**TBL37 (Protein trichome birefringence-like 37), Arabidopsis thaliana [O22960]**

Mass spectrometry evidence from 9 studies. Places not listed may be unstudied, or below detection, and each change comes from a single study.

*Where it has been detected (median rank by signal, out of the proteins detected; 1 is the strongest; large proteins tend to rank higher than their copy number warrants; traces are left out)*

• shoot | rank 2300 of 6100 (2 studies, 2100 to 2500)
• seedling | rank 2900 of 5000 (3 studies, 2700 to 3000)

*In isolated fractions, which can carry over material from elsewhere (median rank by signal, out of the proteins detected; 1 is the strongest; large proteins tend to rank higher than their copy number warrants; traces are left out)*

• leaf, apoplastic fluid | rank 200 of 1300 (1 study)
• leaf apoplast, apoplastic fluid (Arabidopsis thaliana with Albugo candida) | rank 270 of 2000 (1 study)
• leaf apoplast, apoplastic fluid | rank 230 of 1400 (2 studies, 210 to 260)
• leaf apoplast, apoplastic fluid (Arabidopsis thaliana with Albugo laibachii) | rank 300 of 2000 (1 study)
• hypocotyl, cytosol | rank 590 of 2900 (1 study)

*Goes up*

• whole Arabidopsis thaliana plants | var1-1 mutant vs wild type, under cold stress at 12 °C | 2.7x (n=3)

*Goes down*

• whole seedlings of Arabidopsis thaliana Col-0 grown 3 days in the dark | 24 h white light vs 0 h (etiolated) | 2.1x (n=3)
• whole seedlings of Arabidopsis thaliana Col-0 grown 3 days in the dark | 48 h white light vs 0 h (etiolated) | 2.1x (n=3)
• whole seedlings of Arabidopsis thaliana Col-0 grown 3 days in the dark | 96 h white light vs 0 h (etiolated) | 3.6x (n=3)
• shoots of Arabidopsis thaliana seedlings | 48 h phosphate resupply vs continued phosphate starvation | 2.1x (n=4)